# USP9X (ubiquitinyl hydrolase 1) in Bos taurus

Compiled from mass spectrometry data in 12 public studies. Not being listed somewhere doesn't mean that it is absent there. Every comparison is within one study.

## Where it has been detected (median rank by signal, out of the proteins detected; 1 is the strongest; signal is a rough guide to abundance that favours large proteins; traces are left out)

- arcuate nucleus — #190 of 4300 (1 study)
- kidney — #430 of 5200 (1 study)
- 4-6 cell embryo — #260 of 1600 (1 study)
- 8-12 cell embryo — #260 of 1600 (1 study)
- embryo — #470 of 1700 (1 study)
- MDBK cells — #730 of 3100 (1 study)
- MDBK cells (Bos taurus with Caprine alphaherpesvirus 1) — #800 of 3100 (1 study)
- anterior pituitary — #1100 of 3800 (1 study)
- testis — #1200 of 4400 (1 study)
- granulosa cells — #1400 of 4100 (1 study)
- submandibular gland — #1300 of 3100 (1 study)
- rumen epithelium — #1800 of 3000 (1 study)
- myoblasts — #2300 of 4800 (1 study)

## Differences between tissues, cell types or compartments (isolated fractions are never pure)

- outer cortex region 1 vs outer cortex region 2 — insoluble fraction of lens cortex fiber cells from bovine lenses — 1.6x higher (n=4)